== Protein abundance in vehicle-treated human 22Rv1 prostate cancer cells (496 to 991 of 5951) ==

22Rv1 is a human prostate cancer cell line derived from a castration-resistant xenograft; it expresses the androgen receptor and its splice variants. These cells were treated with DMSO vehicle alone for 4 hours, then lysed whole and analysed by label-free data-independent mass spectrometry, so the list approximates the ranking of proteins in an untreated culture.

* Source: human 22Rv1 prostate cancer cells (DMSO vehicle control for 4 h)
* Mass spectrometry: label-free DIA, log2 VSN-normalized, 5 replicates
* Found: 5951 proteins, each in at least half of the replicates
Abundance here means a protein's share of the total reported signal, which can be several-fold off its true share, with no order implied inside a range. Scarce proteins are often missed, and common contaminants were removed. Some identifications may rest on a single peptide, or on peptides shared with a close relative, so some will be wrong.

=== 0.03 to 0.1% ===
Actin-related protein 2 (ACTR2); Adenylate kinase isoenzyme 1 (AK1); Delta-1-pyrroline-5-carboxylate synthase (ALDH18A1); Acylamino-acid-releasing enzyme (APEH); Rho GTPase-activating protein 1 (ARHGAP1); BolA-like protein 2 (BOLA2); Catalase (CAT); Carbonyl reductase [NADPH] 1 (CBR1); Hsp90 co-chaperone Cdc37 (CDC37); Calcineurin B homologous protein 1 (CHP1); Clathrin heavy chain 2 (CLTCL1); Protein canopy homolog 2 (CNPY2); Coatomer subunit beta' (COPB2); Coatomer subunit epsilon (COPE); Cytochrome c oxidase subunit 5B, mitochondrial (COX5B); Casein kinase II subunit alpha (CSNK2A1); Catenin delta-1 (CTNND1); Cathepsin D (CTSD); dCTP pyrophosphatase 1 (DCTPP1); ATP-dependent RNA helicase DDX39A (DDX39A); ATP-dependent RNA helicase DDX3X (DDX3X); ATP-dependent RNA helicase DHX30 (DHX30); Dynamin-1-like protein (DNM1L); Cytoplasmic dynein 1 heavy chain 1 (DYNC1H1); Probable rRNA-processing protein EBP2 (EBNA1BP2); Enoyl-CoA delta isomerase 1, mitochondrial (ECI1); Eukaryotic translation initiation factor 2 subunit 1 (EIF2S1); Eukaryotic translation initiation factor 2 subunit 2 (EIF2S2).
Eukaryotic translation initiation factor 3 subunit G (EIF3G); Eukaryotic translation initiation factor 3 subunit J (EIF3J); Endoplasmic reticulum-Golgi intermediate compartment protein 1 (ERGIC1); Eukaryotic peptide chain release factor subunit 1 (ETF1); Squalene synthase (FDFT1); Peptidyl-prolyl cis-trans isomerase FKBP1A (FKBP1A); Filamin-B (FLNB); Guanine nucleotide-binding protein G(I)/G(S)/G(T) subunit beta-2 (GNB2); 3-hydroxyisobutyrate dehydrogenase, mitochondrial (HIBADH); Hypermethylated in cancer 2 protein (HIC2); Hexokinase-1 (HK1); Heterogeneous nuclear ribonucleoprotein H3 (HNRNPH3); Heterogeneous nuclear ribonucleoprotein R (HNRNPR); Heterogeneous nuclear ribonucleoprotein U-like protein 2 (HNRNPUL2); Hypoxanthine-guanine phosphoribosyltransferase (HPRT1); Putative heat shock protein HSP 90-beta 4 (HSP90AB4P); Putative endoplasmin-like protein (HSP90B2P); Importin-7 (IPO7); Inositol-3-phosphate synthase 1 (ISYNA1); Kinesin-like protein KIF22 (KIF22); Importin subunit alpha-1 (KPNA2); Lon protease homolog, mitochondrial (LONP1); Protein MAL2 (MAL2); Matrin-3 (MATR3); Malectin (MLEC); Unconventional myosin-Ic (MYO1C); NADH dehydrogenase [ubiquinone] iron-sulfur protein 3, mitochondrial (NDUFS3); Nucleolar and coiled-body phosphoprotein 1 (NOLC1).
Nuclear migration protein nudC (NUDC); Cleavage and polyadenylation specificity factor subunit 5 (NUDT21); OCIA domain-containing protein 1 (OCIAD1); 2-oxoglutarate dehydrogenase complex component E1 (OGDH); Proliferating cell nuclear antigen (PCNA); Programmed cell death protein 5 (PDCD5); Pyruvate dehydrogenase E1 component subunit beta, mitochondrial (PDHB); Profilin-2 (PFN2); Phosphoglycerate mutase 2 (PGAM2); Membrane-associated progesterone receptor component 1 (PGRMC1); Mitochondrial-processing peptidase subunit alpha (PMPCA); Mitochondrial-processing peptidase subunit beta (PMPCB); Polyribonucleotide nucleotidyltransferase 1, mitochondrial (PNPT1); Protein arginine N-methyltransferase 5 (PRMT5); Proteasome subunit alpha type-3 (PSMA3); 26S proteasome non-ATPase regulatory subunit 1 (PSMD1); Poly(U)-binding-splicing factor PUF60 (PUF60); Ras-related protein Rab-18 (RAB18); Ras-related C3 botulinum toxin substrate 1 (RAC1); Ran GTPase-activating protein 1 (RANGAP1); RNA-binding protein 14 (RBM14); Ribonuclease inhibitor (RNH1); Large ribosomal subunit protein eL39 (RPL39/RPL39P5); Large ribosomal subunit protein uL2 (RPL8); RRP12-like protein (RRP12); Scaffold attachment factor B1 (SAFB); Spliceosome associated factor 3, U4/U6 recycling protein (SART3); Succinate dehydrogenase [ubiquinone] flavoprotein subunit, mitochondrial (SDHA).
Electrogenic aspartate/glutamate antiporter SLC25A13, mitochondrial (SLC25A13); Solute carrier family 25 member 3 (SLC25A3); U1 small nuclear ribonucleoprotein 70 kDa (SNRNP70); U2 small nuclear ribonucleoprotein A' (SNRPA1); Small nuclear ribonucleoprotein Sm D1 (SNRPD1); Signal peptidase complex subunit 3 (SPCS3); Serrate RNA effector molecule homolog (SRRT); Serine/arginine-rich splicing factor 1 (SRSF1); Lupus La protein (SSB); Translocon-associated protein subunit delta (SSR4); Dolichyl-diphosphooligosaccharide--protein glycosyltransferase subunit STT3B (STT3B); Transmembrane emp24 domain-containing protein 10 (TMED10); Mitochondrial import receptor subunit TOM40 homolog (TOMM40); Tumor protein D52 (TPD52); Tropomyosin alpha-4 chain (TPM4); Ubiquitin-associated protein 2-like (UBAP2L); Ubiquitin-conjugating enzyme E2 T (UBE2T); Vesicle-associated membrane protein-associated protein A (VAPA); WD repeat-containing protein 1 (WDR1); Methylosome protein WDR77 (WDR77); Tyrosine--tRNA ligase, cytoplasmic (YARS1).

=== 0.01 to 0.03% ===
ATP-binding cassette sub-family E member 1 (ABCE1); Acetyl-CoA carboxylase 1 (ACACA); Acetyl-CoA acetyltransferase, cytosolic (ACAT2); Apoptotic chromatin condensation inducer in the nucleus (ACIN1); Cytosolic acyl coenzyme A thioester hydrolase (ACOT7); Actin-like protein 6A (ACTL6A); Alpha-centractin (ACTR1A); Adenylosuccinate synthetase isozyme 2 (ADSS2); Acylglycerol kinase, mitochondrial (AGK).
Adenosylhomocysteinase 3 (AHCYL2); Activator of 90 kDa heat shock protein ATPase homolog 1 (AHSA1); Aminoacyl tRNA synthase complex-interacting multifunctional protein 1 (AIMP1); Adenylate kinase 4, mitochondrial (AK4); Aflatoxin B1 aldehyde reductase member 2 (AKR7A2); CD166 antigen (ALCAM); Mitochondrial 10-formyltetrahydrofolate dehydrogenase (ALDH1L2); Acidic leucine-rich nuclear phosphoprotein 32 family member B (ANP32B); Acidic leucine-rich nuclear phosphoprotein 32 family member E (ANP32E).
Annexin A4 (ANXA4); Annexin A7 (ANXA7); AP-1 complex subunit mu-2 (AP1M2); MICOS complex subunit MIC26 (APOO); ADP-ribosylation factor-like protein 1 (ARL1); ADP-ribosylation factor-like protein 3 (ARL3); Outer mitochondrial transmembrane helix translocase (ATAD1); ATPase family AAA domain-containing protein 3A (ATAD3A); Sodium/potassium-transporting ATPase subunit alpha-1 (ATP1A1).
Sodium/potassium-transporting ATPase subunit beta-3 (ATP1B3); ATP synthase F(0) complex subunit k, mitochondrial (ATP5MK); V-type proton ATPase subunit d 1 (ATP6V0D1); V-type proton ATPase subunit G 1 (ATP6V1G1); Tyrosine-protein kinase BAZ1B (BAZ1B); Branched-chain-amino-acid aminotransferase, mitochondrial (BCAT2); Flavin reductase (NADPH) (BLVRB); Ribosome biogenesis protein BOP1 (BOP1); Basigin (BSG).
Transcription factor BTF3 (BTF3); Transcription factor BTF3 homolog 4 (BTF3L4); Mitotic checkpoint protein BUB3 (BUB3); eIF5-mimic protein 1 (BZW2); Adenylyl cyclase-associated protein 1 (CAP1); F-actin-capping protein subunit alpha-2 (CAPZA2); Cysteine--tRNA ligase, cytoplasmic (CARS1); T-complex protein 1 subunit zeta-2 (CCT6B); Cell division control protein 42 homolog (CDC42).
Cell division cycle 5-like protein (CDC5L); Putative coiled-coil-helix-coiled-coil-helix domain-containing protein CHCHD2P9, mitochondrial (CHCHD2P9/CHCHD2); MICOS complex subunit MIC19 (CHCHD3); Chromodomain-helicase-DNA-binding protein 4 (CHD4); Protein cholesin (CHLSN); Anamorsin (CIAPIN1); Cytoskeleton-associated protein 4 (CKAP4); Clusterin (CLU); Clustered mitochondria protein homolog (CLUH).
Catechol O-methyltransferase (COMT); Coatomer subunit alpha (COPA); Coatomer subunit gamma-1 (COPG1); COP9 signalosome complex subunit 4 (COPS4); Cytochrome c oxidase subunit 5A, mitochondrial (COX5A); Cytochrome c oxidase subunit 6C (COX6C); Copine-3 (CPNE3); Oxygen-dependent coproporphyrinogen-III oxidase, mitochondrial (CPOX); Cysteine-rich protein 2 (CRIP2).
Cold shock domain-containing protein E1 (CSDE1); Casein kinase II subunit beta (CSNK2B); Cysteine and glycine-rich protein 1 (CSRP1); Cystatin-B (CSTB); Catenin alpha-1 (CTNNA1); Src substrate cortactin (CTTN); NADH-cytochrome b5 reductase 3 (CYB5R3); Cytoplasmic FMR1-interacting protein 1 (CYFIP1); Lanosterol 14-alpha demethylase (CYP51A1).
Dolichyl-diphosphooligosaccharide--protein glycosyltransferase subunit DAD1 (DAD1); Aspartate--tRNA ligase, mitochondrial (DARS2); Probable ATP-dependent RNA helicase DDX46 (DDX46); ATP-dependent RNA helicase DDX54 (DDX54); Probable ATP-dependent RNA helicase DDX6 (DDX6); 2,4-dienoyl-CoA reductase [(3E)-enoyl-CoA-producing], mitochondrial (DECR1); 7-dehydrocholesterol reductase (DHCR7); Dihydrofolate reductase (DHFR); Diablo IAP-binding mitochondrial protein (DIABLO).
Dihydrolipoyllysine-residue acetyltransferase component of pyruvate dehydrogenase complex, mitochondrial (DLAT); Dihydrolipoyl dehydrogenase, mitochondrial (DLD); DnaJ homolog subfamily A member 1 (DNAJA1); DnaJ homolog subfamily A member 3, mitochondrial (DNAJA3); Dynamin-2 (DNM2); Dolichol-phosphate mannosyltransferase subunit 3 (DPM3); Dihydropyrimidinase-related protein 2 (DPYSL2); Dihydropyrimidinase-related protein 3 (DPYSL3); Developmentally-regulated GTP-binding protein 1 (DRG1).
Elongation factor 1-alpha 2 (EEF1A2); Eukaryotic translation elongation factor 1 epsilon-1 (EEF1E1); Eukaryotic translation initiation factor 2A (EIF2A); Eukaryotic translation initiation factor 2 subunit 3 (EIF2S3); Eukaryotic translation initiation factor 3 subunit A (EIF3A); Eukaryotic translation initiation factor 3 subunit C (EIF3C); Eukaryotic translation initiation factor 3 subunit E (EIF3E); Eukaryotic translation initiation factor 3 subunit F (EIF3F); Eukaryotic translation initiation factor 3 subunit H (EIF3H).
Eukaryotic translation initiation factor 4B (EIF4B); Eukaryotic translation initiation factor 4 gamma 1 (EIF4G1); Eukaryotic translation initiation factor 4 gamma 2 (EIF4G2); Eukaryotic translation initiation factor 5B (EIF5B); Elongin-B (ELOB); Very long chain fatty acid elongase 1 (ELOVL1); Ribosomal RNA small subunit methyltransferase NEP1 (EMG1); Gamma-enolase (ENO2); Endoplasmic reticulum-Golgi intermediate compartment protein 3 (ERGIC3).
ERO1-like protein alpha (ERO1A); Endoplasmic reticulum resident protein 44 (ERP44); S-formylglutathione hydrolase (ESD); Protein FAM162A (FAM162A); Protein FAM98B (FAM98B); Phenylalanine--tRNA ligase alpha subunit (FARSA); Phenylalanine--tRNA ligase beta subunit (FARSB); Mitochondrial fission 1 protein (FIS1); Peptidyl-prolyl cis-trans isomerase FKBP5 (FKBP5).
Filamin-A (FLNA); FAD-dependent oxidoreductase domain-containing protein 1 (FOXRED1); RNA-binding protein FUS (FUS); Ras GTPase-activating protein-binding protein 1 (G3BP1); Rab GDP dissociation inhibitor alpha (GDI1); Elongation factor G, mitochondrial (GFM1); Glutamine--fructose-6-phosphate aminotransferase [isomerizing] 1 (GFPT1); Inactive glutathione hydrolase 2 (GGT2P); Glyoxalase domain-containing protein 4 (GLOD4).
Guanine nucleotide-binding protein G(i) subunit alpha-2 (GNAI2); Guanine nucleotide-binding protein G(i) subunit alpha-3 (GNAI3); Guanine nucleotide-binding protein G(s) subunit alpha isoforms XLas (GNAS); COP9 signalosome complex subunit 1 (GPS1); Histone H1.10 (H1-10); Vigilin (HDLBP); Heme-binding protein 2 (HEBP2); Adenosine 5'-monophosphoramidase HINT1 (HINT1); High mobility group protein B3 (HMGB3).
Heterogeneous nuclear ribonucleoprotein A3 (HNRNPA3); Heterogeneous nuclear ribonucleoprotein F (HNRNPF); Heat shock 70 kDa protein 4L (HSPA4L); Heat shock protein beta-6 (HSPB6); Heat shock protein 105 kDa (HSPH1); Isoleucine--tRNA ligase, mitochondrial (IARS2); Isocitrate dehydrogenase [NAD] subunit beta, mitochondrial (IDH3B); Protein Red (IK); MICOS complex subunit MIC60 (IMMT).
Importin-4 (IPO4); Importin-5 (IPO5); Importin-9 (IPO9); Lysine--tRNA ligase (KARS1); Kinesin light chain 2 (KLC2); Kinetochore-associated protein 1 (KNTC1); Cytosol aminopeptidase (LAP3); La-related protein 1 (LARP1); LIM and SH3 domain protein 1 (LASP1).
Inner nuclear membrane protein Man1 (LEMD3); Vesicular integral-membrane protein VIP36 (LMAN2); U6 snRNA-associated Sm-like protein LSm8 (LSM8); Leukotriene A-4 hydrolase (LTA4H); Luc7-like protein 3 (LUC7L3); Mesencephalic astrocyte-derived neurotrophic factor (MANF); Amine oxidase [flavin-containing] A (MAOA); Mitogen-activated protein kinase 1 (MAPK1); Microtubule-associated protein RP/EB family member 1 (MAPRE1).
Myristoylated alanine-rich C-kinase substrate (MARCKS); DNA replication licensing factor MCM5 (MCM5); DNA replication licensing factor MCM6 (MCM6); Mediator of DNA damage checkpoint protein 1 (MDC1); NAD-dependent malic enzyme, mitochondrial (ME2); Transport and Golgi organization protein 1 homolog (MIA3); Proliferation marker protein Ki-67 (MKI67); Corrinoid adenosyltransferase MMAB (MMAB); Large ribosomal subunit protein bL17m (MRPL17).
Large ribosomal subunit protein uL24m (MRPL24); Large ribosomal subunit protein mL41 (MRPL41); Large ribosomal subunit protein mL45 (MRPL45); Large ribosomal subunit protein mL54 (MRPL54); Large ribosomal subunit protein bL9m (MRPL9); Small ribosomal subunit protein mS22 (MRPS22); Small ribosomal subunit protein mS23 (MRPS23); Small ribosomal subunit protein mS34 (MRPS34); Metastasis-associated protein MTA2 (MTA2).
S-methyl-5'-thioadenosine phosphorylase (MTAP); Mitochondrial carrier homolog 2 (MTCH2); Protein LYRIC (MTDH); Exosome RNA helicase MTR4 (MTREX); Myosin light chain 6B (MYL6B); Myosin light chain kinase, smooth muscle (MYLK); N-alpha-acetyltransferase 15, NatA auxiliary subunit (NAA15); Nicotinamide phosphoribosyltransferase (NAMPT); Alpha-soluble NSF attachment protein (NAPA).
NAD(P)H-hydrate epimerase (NAXE); Cytochrome c oxidase subunit NDUFA4 (NDUFA4); NADH dehydrogenase [ubiquinone] 1 alpha subcomplex subunit 8 (NDUFA8); NADH dehydrogenase [ubiquinone] 1 alpha subcomplex subunit 9, mitochondrial (NDUFA9); NADH dehydrogenase [ubiquinone] 1 alpha subcomplex assembly factor 2 (NDUFAF2); NADH dehydrogenase [ubiquinone] 1 alpha subcomplex assembly factor 3 (NDUFAF3); NADH-ubiquinone oxidoreductase 75 kDa subunit, mitochondrial (NDUFS1); NADH dehydrogenase [ubiquinone] iron-sulfur protein 2, mitochondrial (NDUFS2); NADH dehydrogenase [ubiquinone] flavoprotein 1, mitochondrial (NDUFV1).
Nuclear factor 1 B-type (NFIB); Protein Niban 2 (NIBAN2); Protein NipSnap homolog 1 (NIPSNAP1); BOS complex subunit NOMO3 (NOMO3/NOMO2); Non-POU domain-containing octamer-binding protein (NONO); Puromycin-sensitive aminopeptidase (NPEPPS); Nuclear receptor subfamily 4 group A member 2 (NR4A2); Vesicle-fusing ATPase (NSF); NSFL1 cofactor p47 (NSFL1C).
RNA cytosine C(5)-methyltransferase NSUN2 (NSUN2); Oxidized purine nucleoside triphosphate hydrolase (NUDT1); Nuclear pore complex protein Nup107 (NUP107); Nuclear pore complex protein Nup93 (NUP93); Oligosaccharyltransferase complex subunit OSTC (OSTC); Ubiquitin thioesterase OTUB1 (OTUB1); Serine/threonine-protein kinase OSR1 (OXSR1); Polyadenylate-binding protein 4 (PABPC4); Platelet-activating factor acetylhydrolase IB subunit beta (PAFAH1B1).
Platelet-activating factor acetylhydrolase IB subunit alpha2 (PAFAH1B2); Protein PBDC1 (PBDC1); Poly(rC)-binding protein 1 (PCBP1); Phosphoenolpyruvate carboxykinase [GTP], mitochondrial (PCK2); Programmed cell death protein 6 (PDCD6); Programmed cell death 6-interacting protein (PDCD6IP); 2',5'-phosphodiesterase 12 (PDE12); Pyridoxal-dependent decarboxylase domain-containing protein 1 (PDXDC1); Prefoldin subunit 6 (PFDN6).
ATP-dependent 6-phosphofructokinase, liver type (PFKL); ATP-dependent 6-phosphofructokinase, muscle type (PFKM); Phosphoglycerate kinase 2 (PGK2); 6-phosphogluconolactonase (PGLS); Phosphopentomutase (PGM2); Plectin (PLEC); Multifunctional procollagen lysine hydroxylase and glycosyltransferase LH3 (PLOD3); Plastin-3 (PLS3); Phosphomannomutase 2 (PMM2).
Phosphomevalonate kinase (PMVK); Polymerase delta-interacting protein 2 (POLDIP2); DNA-directed RNA polymerases I and III subunit RPAC1 (POLR1C); DNA-directed RNA polymerases I, II, and III subunit RPABC1 (POLR2E); Inorganic pyrophosphatase 2, mitochondrial (PPA2); Amidophosphoribosyltransferase (PPAT); Peptidyl-prolyl cis-trans isomerase H (PPIH); Protein phosphatase 1G (PPM1G); Protein phosphatase 1 regulatory subunit 7 (PPP1R7).
Serine/threonine-protein phosphatase 2A catalytic subunit alpha isoform (PPP2CA); Serine/threonine-protein phosphatase 2A 55 kDa regulatory subunit B alpha isoform (PPP2R2A); Palmitoyl-protein thioesterase 1 (PPT1); Peroxiredoxin-5, mitochondrial (PRDX5); U4/U6 small nuclear ribonucleoprotein Prp3 (PRPF3); Pre-mRNA-processing factor 6 (PRPF6); Protein PRRC2C (PRRC2C); PC4 and SFRS1-interacting protein (PSIP1); Proteasome subunit alpha type-2 (PSMA2).
Proteasome subunit alpha type-5 (PSMA5); Proteasome subunit beta type-2 (PSMB2); Proteasome subunit beta type-3 (PSMB3); Proteasome subunit beta type-5 (PSMB5); Proteasome subunit beta type-6 (PSMB6); 26S proteasome regulatory subunit 6A (PSMC3); 26S proteasome regulatory subunit 6B (PSMC4); 26S proteasome regulatory subunit 8 (PSMC5); 26S proteasome regulatory subunit 10B (PSMC6).
26S proteasome non-ATPase regulatory subunit 12 (PSMD12); 26S proteasome non-ATPase regulatory subunit 13 (PSMD13); 26S proteasome non-ATPase regulatory subunit 14 (PSMD14); 26S proteasome non-ATPase regulatory subunit 2 (PSMD2); 26S proteasome non-ATPase regulatory subunit 3 (PSMD3); 26S proteasome non-ATPase regulatory subunit 4 (PSMD4); 26S proteasome non-ATPase regulatory subunit 6 (PSMD6); 26S proteasome non-ATPase regulatory subunit 9 (PSMD9); Phosphoserine phosphatase (PSPH).
Serine/threonine-protein phosphatase 2A activator (PTPA); Pyrroline-5-carboxylate reductase 2 (PYCR2); Partner of Y14 and mago (PYM1); Glutamine--tRNA ligase (QARS1); Ras-related protein Rab-13 (RAB13); Ras-related protein Rab-14 (RAB14); Ras-related protein Rab-21 (RAB21); Ras-related protein Rab-6A (RAB6A); UV excision repair protein RAD23 homolog A (RAD23A).
RNA-binding protein Raly (RALY); Ras-related protein Rap-1b (RAP1B); Histone-binding protein RBBP7 (RBBP7); RNA-binding protein 25 (RBM25); RNA-binding protein 39 (RBM39); E3 ubiquitin-protein ligase RBX1 (RBX1); Reticulocalbin-1 (RCN1); Reticulocalbin-2 (RCN2); ATP-dependent DNA helicase Q1 (RECQL).
Replication factor C subunit 2 (RFC2); Replication factor C subunit 4 (RFC4); GTP-binding protein Rheb (RHEB); RNA-binding protein with serine-rich domain 1 (RNPS1); Replication protein A 14 kDa subunit (RPA3); Large ribosomal subunit protein eL19 (RPL19); Ribosomal protein eL22-like (RPL22L1); Large ribosomal subunit protein uL14 (RPL23); Large ribosomal subunit protein eL31 (RPL31).
Large ribosomal subunit protein eL34 (RPL34); Large ribosomal subunit protein eL36 (RPL36); Regulation of nuclear pre-mRNA domain-containing protein 1B (RPRD1B); Small ribosomal subunit protein eS12 (RPS12); Small ribosomal subunit protein eS26 (RPS26); Ribonucleoside-diphosphate reductase subunit M2 (RRM2); RNA-splicing ligase RtcB homolog (RTCB); RNA transcription, translation and transport factor protein (RTRAF); Protein S100-A11 (S100A11).
Serine--tRNA ligase, cytoplasmic (SARS1); Secretory carrier-associated membrane protein 3 (SCAMP3); Secretory carrier-associated membrane protein 4 (SCAMP4); Saccharopine dehydrogenase-like oxidoreductase (SCCPDH); Sterol carrier protein 2 (SCP2); Protein transport protein Sec23B (SEC23B); Protein transport protein Sec31A (SEC31A); Selenoprotein M (SELENOM); Septin-11 (SEPTIN11).
Septin-2 (SEPTIN2); Septin-7 (SEPTIN7); Septin-9 (SEPTIN9); Splicing factor 1 (SF1); Splicing factor 3A subunit 3 (SF3A3); Splicing factor 3B subunit 1 (SF3B1); Splicing factor 3B subunit 6 (SF3B6); Sideroflexin-3 (SFXN3); Neutral amino acid transporter B(0) (SLC1A5).
Tricarboxylate transport protein, mitochondrial (SLC25A1); ADP/ATP translocase 1 (SLC25A4); Large neutral amino acids transporter small subunit 1 (SLC7A5); Structural maintenance of chromosomes protein 1A (SMC1A); WD40 repeat-containing protein SMU1 (SMU1); U5 small nuclear ribonucleoprotein 200 kDa helicase (SNRNP200); U1 small nuclear ribonucleoprotein A (SNRPA); NHP2-like protein 1 (SNU13); Superoxide dismutase [Mn], mitochondrial (SOD2).
Signal peptidase complex subunit 1 (SPCS1); Signal peptidase complex subunit 2 (SPCS2); Sepiapterin reductase (SPR); Spectrin alpha chain, non-erythrocytic 1 (SPTAN1); Signal recognition particle 9 kDa protein (SRP9); Signal recognition particle receptor subunit beta (SRPRB); Translocon-associated protein subunit alpha (SSR1); Protein SSX2 (SSX2); Serine-threonine kinase receptor-associated protein (STRAP).
Dolichyl-diphosphooligosaccharide--protein glycosyltransferase subunit STT3A (STT3A); E3 ubiquitin-protein ligase CHIP (STUB1); Succinate--CoA ligase [GDP-forming] subunit beta, mitochondrial (SUCLG2); Protein SGT1 homolog (SUGT1); Inactive C-alpha-formylglycine-generating enzyme 2 (SUMF2); TAR DNA-binding protein 43 (TARDBP); Threonine--tRNA ligase 1, cytoplasmic (TARS1); Very-long-chain enoyl-CoA reductase (TECR); Transferrin receptor protein 1 (TFRC).
THO complex subunit 3 (THOC3); Thyroid hormone receptor-associated protein 3 (THRAP3); Transmembrane emp24 domain-containing protein 7 (TMED7); Transmembrane emp24 domain-containing protein 9 (TMED9); Transmembrane protein 205 (TMEM205); Transmembrane protease serine 9 (TMPRSS9); Thymosin beta-10 (TMSB10); Thioredoxin-related transmembrane protein 1 (TMX1); Thioredoxin-related transmembrane protein 2 (TMX2).
Transportin-1 (TNPO1); DNA topoisomerase 1 (TOP1); DNA topoisomerase 2-alpha (TOP2A); Tumor protein D54 (TPD52L2); Transformer-2 protein homolog alpha (TRA2A); Transformer-2 protein homolog beta (TRA2B); Tubulin--tyrosine ligase-like protein 12 (TTLL12); Tubulin alpha-8 chain (TUBA8); Tubulin beta-6 chain (TUBB6).
Tubulin gamma-1 chain (TUBG1); Thioredoxin-like protein 1 (TXNL1); Thioredoxin reductase 1, cytoplasmic (TXNRD1); U2 snRNP-associated SURP motif-containing protein (U2SURP); Ubiquitin-conjugating enzyme E2 L3 (UBE2L3); NEDD8-conjugating enzyme Ubc12 (UBE2M); Ubiquitin-conjugating enzyme E2 S (UBE2S); E3 ubiquitin-protein ligase UBR4 (UBR4); Ubiquitin carboxyl-terminal hydrolase isozyme L5 (UCHL5).
UTP--glucose-1-phosphate uridylyltransferase (UGP2); Uridine 5'-monophosphate synthase (UMPS); Cytochrome b-c1 complex subunit 9 (UQCR10); Cytochrome b-c1 complex subunit 1, mitochondrial (UQCRC1); Non-selective voltage-gated ion channel VDAC3 (VDAC3); Vacuolar protein sorting-associated protein 26A (VPS26A); WD repeat-containing protein 18 (WDR18); Exportin-1 (XPO1); Exportin-7 (XPO7).
5'-3' exoribonuclease 2 (XRN2); 14-3-3 protein eta (YWHAH); Zinc finger protein 175 (ZNF175); BUB3-interacting and GLEBS motif-containing protein ZNF207 (ZNF207).